Saccharomyces cerevisiae CNN1 Inner kinetochore subunit CNN1 [P43618]

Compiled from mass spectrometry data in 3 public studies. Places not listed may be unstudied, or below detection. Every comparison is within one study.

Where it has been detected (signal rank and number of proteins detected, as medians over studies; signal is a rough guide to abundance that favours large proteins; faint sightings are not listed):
- cultured cells [no. 2400 of 4200 (1 study)]

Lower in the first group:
- exponentially growing Saccharomyces cerevisiae W303 cells in YEPD medium at 25 °C; ubc4 deletion vs wild type: 1.4× (n=3)

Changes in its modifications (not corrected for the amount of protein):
- S52 phosphorylation (P43618): Saccharomyces cerevisiae wild-type cells grown in synthetic dextrose complete medium; nitrogen starvation vs exponential growth, wild type: 1.6× lower (n=6)